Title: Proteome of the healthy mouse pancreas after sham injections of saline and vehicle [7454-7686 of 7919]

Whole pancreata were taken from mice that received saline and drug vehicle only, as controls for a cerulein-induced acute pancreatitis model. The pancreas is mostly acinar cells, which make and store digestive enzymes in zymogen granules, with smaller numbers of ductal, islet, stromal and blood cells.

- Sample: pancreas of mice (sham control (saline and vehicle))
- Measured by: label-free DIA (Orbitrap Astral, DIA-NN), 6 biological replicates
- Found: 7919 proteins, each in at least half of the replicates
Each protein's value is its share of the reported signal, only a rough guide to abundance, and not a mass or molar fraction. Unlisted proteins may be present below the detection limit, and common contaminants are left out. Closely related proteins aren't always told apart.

gene,protein name,amount (ppm),found in
Pex39,Peroxisomal biogenesis factor 39,0.14,5/6
Tab2,TGF-beta-activated kinase 1 and MAP3K7-binding protein 2,0.14,6/6
Atp1a4,Sodium/potassium-transporting ATPase subunit alpha-4,0.14,5/6
Usp12,Ubiquitin carboxyl-terminal hydrolase 12,0.14,6/6
Trnau1ap,tRNA selenocysteine 1-associated protein 1,0.14,5/6
Nfatc2ip,NFATC2-interacting protein,0.14,6/6
Phf20l1,PHD finger protein 20-like protein 1,0.14,4/6
Syt13,Synaptotagmin-13,0.14,3/6
Ess2,Splicing factor ESS-2 homolog,0.14,6/6
Ulk3,Serine/threonine-protein kinase ULK3,0.14,5/6
Dus1l,tRNA-dihydrouridine(16/17) synthase [NAD(P)(+)]-like,0.14,6/6
Shq1,Protein SHQ1 homolog,0.14,6/6
Cyb5r4,Cytochrome b5 reductase 4,0.14,4/6
Xrcc4,DNA repair protein XRCC4,0.14,6/6
Ctdspl,CTD small phosphatase-like protein,0.14,6/6
Pdf,"Peptide deformylase, mitochondrial",0.14,6/6
Brd1,Bromodomain-containing protein 1,0.14,6/6
Atg13,Autophagy-related protein 13,0.14,6/6
Rnf39,Ring finger protein 39,0.13,6/6
Rsbn1l,Round spermatid basic protein 1-like,0.13,6/6
Micu3,"Calcium uptake protein 3, mitochondrial",0.13,4/6
Smyd2,N-lysine methyltransferase SMYD2,0.13,5/6
Atn1,Atrophin-1,0.13,4/6
Xpo6,Exportin-6,0.13,5/6
Sppl2b,Signal peptide peptidase-like 2B,0.13,3/6
Mapt,Microtubule-associated protein tau,0.13,6/6
Phf23,PHD finger protein 23,0.13,6/6
Ctdspl2,CTD small phosphatase-like protein 2,0.13,6/6
Nipal3,NIPA-like protein 3,0.13,3/6
Lsm10,U7 snRNA-associated Sm-like protein LSm10,0.13,5/6
Tnip2,TNFAIP3-interacting protein 2,0.13,5/6
Pamr1,Inactive serine protease PAMR1,0.13,3/6
Slc43a1,Large neutral amino acids transporter small subunit 3,0.13,5/6
Ncoa6,Nuclear receptor coactivator 6,0.13,6/6
Znhit2,Zinc finger HIT domain-containing protein 2,0.13,6/6
Tnks,Poly [ADP-ribose] polymerase tankyrase-1,0.13,5/6
Znf346,Zinc finger protein 346,0.13,6/6
Smim14,Small integral membrane protein 14,0.13,6/6
Vcpkmt,Protein N-lysine methyltransferase METTL21D,0.13,6/6
Gabpb2,GA-binding protein subunit beta-2,0.12,6/6
Gmpr,GMP reductase 1,0.12,6/6
Rusc1,AP-4 complex accessory subunit RUSC1,0.12,6/6
Lrrc8e,Volume-regulated anion channel subunit LRRC8E,0.12,6/6
Rpusd1,RNA pseudouridylate synthase domain-containing protein 1,0.12,5/6
Ghr,Growth hormone receptor,0.12,6/6
Limch1,LIM and calponin homology domains-containing protein 1,0.12,6/6
Ogfrl1,Opioid growth factor receptor-like protein 1,0.12,6/6
Mmp2,72 kDa type IV collagenase,0.12,4/6
Rps6kc1,Ribosomal protein S6 kinase delta-1,0.12,6/6
Gpatch1,G patch domain-containing protein 1,0.12,6/6
Myo19,Unconventional myosin-XIX,0.12,6/6
Szt2,KICSTOR complex protein SZT2,0.12,6/6
Tcf12,Transcription factor 12,0.12,6/6
Zcchc2,Zinc finger CCHC domain-containing protein 2,0.12,3/6
Gemin7,Gem-associated protein 7,0.12,6/6
Cdk16,Cyclin-dependent kinase 16,0.12,5/6
Gemin6,Gem-associated protein 6,0.12,4/6
Knop1,Lysine-rich nucleolar protein 1,0.12,5/6
Mfsd4a,Major facilitator superfamily domain-containing protein 4A,0.12,3/6
Ag2,Uncharacterized protein C11orf96 homolog,0.12,4/6
Vav2,Guanine nucleotide exchange factor VAV2,0.12,6/6
Traf3,TNF receptor-associated factor 3,0.12,4/6
Ercc1,DNA excision repair protein ERCC-1,0.12,6/6
Msantd2,Myb/SANT-like DNA-binding domain-containing protein 2,0.12,5/6
Prkab2,5'-AMP-activated protein kinase subunit beta-2,0.11,3/6
Slc5a1,Sodium/glucose cotransporter 1,0.11,5/6
Usp36,Ubiquitin carboxyl-terminal hydrolase 36,0.11,6/6
Ccnd2,G1/S-specific cyclin-D2,0.11,6/6
Pde8a,"High affinity cAMP-specific and IBMX-insensitive 3',5'-cyclic phosphodiesterase 8A",0.11,6/6
Vnn1,Pantetheinase,0.11,4/6
Ppp1r16a,Protein phosphatase 1 regulatory subunit 16A,0.11,6/6
Prkar1b,cAMP-dependent protein kinase type I-beta regulatory subunit,0.11,4/6
Chrm3,Muscarinic acetylcholine receptor M3,0.11,6/6
Ift27,Intraflagellar transport protein 27 homolog,0.11,6/6
Tdg,G/T mismatch-specific thymine DNA glycosylase,0.11,5/6
Upf3a,UPF3 regulator of nonsense transcripts homolog A (Yeast),0.11,6/6
Mthfd2l,"Bifunctional methylenetetrahydrofolate dehydrogenase/cyclohydrolase 2, mitochondrial",0.11,6/6
Tlk1,Serine/threonine-protein kinase tousled-like 1,0.11,6/6
Zfp37,Zinc finger protein 37,0.11,3/6
Gid8,Glucose-induced degradation protein 8 homolog,0.11,5/6
Nab1,NGFI-A-binding protein 1,0.11,6/6
Cnnm4,Metal transporter CNNM4,0.11,6/6
Hnf1b,Hepatocyte nuclear factor 1-beta,0.11,4/6
Tdrp,Testis development-related protein,0.11,6/6
Dtx4,E3 ubiquitin-protein ligase DTX4,0.11,4/6
Traf7,E3 ubiquitin-protein ligase TRAF7,0.1,5/6
Numbl,Numb-like protein,0.1,6/6
Asb3,Ankyrin repeat and SOCS box protein 3,0.1,5/6
Phc3,Polyhomeotic-like protein 3,0.1,6/6
Kmt5a,N-lysine methyltransferase KMT5A,0.1,3/6
Gimap9,GTPase IMAP family member 9,0.1,3/6
Cdyl,Chromodomain Y-like protein,0.1,3/6
Parp2,Poly [ADP-ribose] polymerase 2,0.1,4/6
Gtdc1,tRNA-queuosine alpha-mannosyltransferase,0.1,4/6
Med11,Mediator of RNA polymerase II transcription subunit 11,0.1,5/6
Sema4a,Semaphorin-4A,0.1,4/6
Smpdl3b,Acid sphingomyelinase-like phosphodiesterase 3b,0.1,4/6
Nrip2,Nuclear receptor-interacting protein 2,0.1,5/6
Inpp4b,"Type II inositol 3,4-bisphosphate 4-phosphatase",0.1,5/6
Hps1,BLOC-3 complex member HPS1,0.1,6/6
Pid1,"PTB-containing, cubilin and LRP1-interacting protein",0.1,3/6
Mrpl42,Large ribosomal subunit protein mL42,0.1,5/6
Trpm7,Transient receptor potential cation channel subfamily M member 7,0.1,6/6
Kdm6a,Lysine-specific demethylase 6A,0.1,6/6
Rcbtb1,RCC1 and BTB domain-containing protein 1,0.1,5/6
Creb3l1,Cyclic AMP-responsive element-binding protein 3-like protein 1,0.1,3/6
Ankrd54,Ankyrin repeat domain-containing protein 54,0.1,5/6
Mst1,Hepatocyte growth factor-like protein,0.1,3/6
Pla2g6,85/88 kDa calcium-independent phospholipase A2,0.099,6/6
Xylt1,Xylosyltransferase 1,0.099,6/6
Sema4d,Semaphorin-4D,0.099,5/6
Zbtb33,Transcriptional regulator Kaiso,0.098,6/6
Armcx2,Armadillo repeat-containing X-linked protein 2,0.097,5/6
Thap4,Peroxynitrite isomerase THAP4,0.097,6/6
Amz2,Archaemetzincin-2,0.097,6/6
Bcdin3d,RNA 5'-monophosphate methyltransferase,0.096,5/6
Nprl3,GATOR1 complex protein NPRL3,0.095,6/6
Ctf1,Cardiotrophin-1,0.095,6/6
Sybu,Syntabulin,0.095,6/6
Tpsb2,Tryptase beta-2,0.095,3/6
Lrrn4cl,LRRN4 C-terminal-like protein,0.094,5/6
Igkv5-48,Immunoglobulin kappa variable 5-48,0.093,3/6
Lin54,Protein lin-54 homolog,0.093,6/6
Ift56,Intraflagellar transport protein 56,0.092,4/6
Polk,DNA polymerase kappa,0.092,3/6
2700097O09Rik,RIKEN cDNA 2700097O09 gene,0.092,4/6
Alkbh8,tRNA (carboxymethyluridine(34)-5-O)-methyltransferase ALKBH8,0.092,5/6
Mical3,[F-actin]-monooxygenase MICAL3,0.091,6/6
Agmo,Alkylglycerol monooxygenase,0.091,6/6
Lrrc45,Leucine-rich repeat-containing protein 45,0.089,6/6
Peak1,Inactive tyrosine-protein kinase PEAK1,0.089,6/6
Glb1l2,Beta-galactosidase-1-like protein 2,0.089,5/6
Taf9b,Transcription initiation factor TFIID subunit 9B,0.088,6/6
Jmjd1c,Probable JmjC domain-containing histone demethylation protein 2C,0.088,6/6
Med18,Mediator of RNA polymerase II transcription subunit 18,0.087,4/6
Ccdc92,Coiled-coil domain-containing protein 92,0.087,6/6
Bloc1s3,Biogenesis of lysosome-related organelles complex 1 subunit 3,0.087,5/6
Gtpbp6,Putative GTP-binding protein 6,0.087,5/6
Spp2,Secreted phosphoprotein 24,0.087,6/6
Eapp,E2F-associated phosphoprotein,0.086,5/6
Cnst,Consortin,0.085,6/6
Zmym4,Zinc finger MYM-type protein 4,0.085,6/6
Fzr1,Fizzy-related protein homolog,0.085,5/6
Mob3c,MOB kinase activator 3C,0.085,5/6
Ppp4r3b,Serine/threonine-protein phosphatase 4 regulatory subunit 3B,0.085,6/6
Gnat2,Guanine nucleotide-binding protein G(t) subunit alpha-2,0.084,6/6
Pdgfra,Platelet-derived growth factor receptor alpha,0.084,3/6
Pank3,Pantothenate kinase 3,0.084,6/6
Ankrd27,Ankyrin repeat domain-containing protein 27,0.083,6/6
Igkv16-104,Immunoglobulin kappa variable 16-104,0.083,4/6
Sp1,Transcription factor Sp1,0.083,6/6
Ralgps1,Ras-specific guanine nucleotide-releasing factor RalGPS1,0.083,4/6
Garre1,Granule associated Rac and RHOG effector 1,0.082,4/6
Crtc2,CREB-regulated transcription coactivator 2,0.082,6/6
Pld2,Phospholipase D2,0.082,4/6
Gpbp1,Vasculin,0.081,6/6
Eme2,Structure-specific endonuclease subunit EME2,0.081,6/6
Slc35f5,Solute carrier family 35 member F5,0.08,5/6
Med31,Mediator of RNA polymerase II transcription subunit 31,0.08,6/6
Rnf146,E3 ubiquitin-protein ligase RNF146,0.08,6/6
Bap1,Ubiquitin carboxyl-terminal hydrolase BAP1,0.08,4/6
Iqcb1,IQ calmodulin-binding motif-containing protein 1,0.079,6/6
Ilrun,Protein ILRUN,0.079,6/6
F3,Tissue factor,0.079,4/6
Tmco6,Transmembrane and coiled-coil domain-containing protein 6,0.079,6/6
Zfand3,AN1-type zinc finger protein 3,0.079,5/6
Scara5,Scavenger receptor class A member 5,0.079,6/6
Actr5,Actin-related protein 5,0.079,6/6
Bmp2k,BMP-2-inducible protein kinase,0.077,3/6
Zcrb1,Zinc finger CCHC-type and RNA-binding motif-containing protein 1,0.077,3/6
Hdac8,Histone deacetylase 8,0.077,6/6
Tgs1,Trimethylguanosine synthase,0.077,4/6
Qser1,Glutamine and serine-rich protein 1,0.077,6/6
Zfpm1,Zinc finger protein ZFPM1,0.076,6/6
Prkag2,5'-AMP-activated protein kinase subunit gamma-2,0.076,5/6
Immp2l,Mitochondrial inner membrane protease subunit 2,0.076,6/6
Dgcr8,Microprocessor complex subunit DGCR8,0.075,6/6
Wdr47,WD repeat-containing protein 47,0.075,6/6
Irs1,Insulin receptor substrate 1,0.075,6/6
Xylt2,Xylosyltransferase 2,0.075,4/6
Dhx34,Probable ATP-dependent RNA helicase DHX34,0.075,5/6
Mapk7,Mitogen-activated protein kinase 7,0.075,4/6
Ino80b,INO80 complex subunit B,0.075,3/6
Amotl1,Angiomotin-like protein 1,0.075,6/6
Erich1,Glutamate rich 1,0.074,6/6
Rsrc1,Serine/Arginine-related protein 53,0.074,6/6
Chd7,Chromodomain-helicase-DNA-binding protein 7,0.073,3/6
Elf1,ETS-related transcription factor Elf-1,0.072,6/6
Slc30a4,Probable proton-coupled zinc antiporter SLC30A4,0.072,5/6
Alkbh4,Alpha-ketoglutarate-dependent dioxygenase alkB homolog 4,0.072,4/6
Twsg1,Twisted gastrulation protein homolog 1,0.072,4/6
Pwwp3a,PWWP domain-containing DNA repair factor 3A,0.072,4/6
Plekhm1,Pleckstrin homology domain-containing family M member 1,0.072,4/6
Mlph,Melanophilin,0.071,3/6
Arl2bp,ADP-ribosylation factor-like protein 2-binding protein,0.071,4/6
Ppcdc,Phosphopantothenoylcysteine decarboxylase,0.071,6/6
Wrap73,WD repeat-containing protein WRAP73,0.07,5/6
Polg,DNA polymerase subunit gamma-1,0.07,5/6
Abhd17a,Alpha/beta hydrolase domain-containing protein 17A,0.07,5/6
Kansl3,KAT8 regulatory NSL complex subunit 3,0.07,6/6
Dpy19l3,Protein C-mannosyl-transferase DPY19L3,0.07,3/6
Tspyl4,Testis-specific Y-encoded-like protein 4,0.069,6/6
Csnk1e,Casein kinase I isoform epsilon,0.069,5/6
Taf5l,TAF5-like RNA polymerase II p300/CBP-associated factor-associated factor 65 kDa subunit 5L,0.069,5/6
Arhgap6,Rho GTPase-activating protein 6,0.069,6/6
LRWD1,Leucine-rich repeat and WD repeat-containing protein 1,0.068,4/6
Lgals2,Galectin-2,0.068,3/6
Atad2,ATPase family AAA domain-containing protein 2,0.067,6/6
Odf2,Outer dense fiber protein 2,0.067,6/6
Tatdn3,Putative deoxyribonuclease TATDN3,0.067,5/6
Ptprb,Receptor-type tyrosine-protein phosphatase beta,0.067,4/6
Nup42,Nucleoporin NUP42,0.067,6/6
Mettl21A,Protein N-lysine methyltransferase METTL21A,0.066,3/6
Rin3,Ras and Rab interactor 3,0.066,4/6
Znf511,Zinc finger protein 511,0.066,6/6
Fgd5,"FYVE, RhoGEF and PH domain-containing protein 5",0.066,6/6
Cpeb3,Cytoplasmic polyadenylation element-binding protein 3,0.066,6/6
Kmt2d,Histone-lysine N-methyltransferase 2D,0.065,6/6
Tnfrsf1a,Tumor necrosis factor receptor superfamily member 1A,0.065,3/6
Ngrn,Neugrin,0.065,5/6
Myo16,Unconventional myosin-XVI,0.065,6/6
Leng8,Leukocyte receptor cluster member 8 homolog,0.065,6/6
Itga2b,Integrin alpha-IIb,0.065,4/6
Mettl6,tRNA N(3)-cytidine methyltransferase METTL6,0.065,3/6
Snx11,Sorting nexin-11,0.064,5/6
Nek4,Serine/threonine-protein kinase Nek4,0.064,6/6
Hira,Protein HIRA,0.064,6/6
Npr1,Atrial natriuretic peptide receptor 1,0.064,5/6
Zcchc7,Zinc finger CCHC domain-containing protein 7,0.063,3/6
Rit1,GTP-binding protein Rit1,0.063,3/6
Slc28a3,Solute carrier family 28 member 3,0.062,6/6
Aste1,Single-strand DNA endonuclease ASTE1,0.062,6/6
Abcc9,ATP-binding cassette sub-family C member 9,0.061,6/6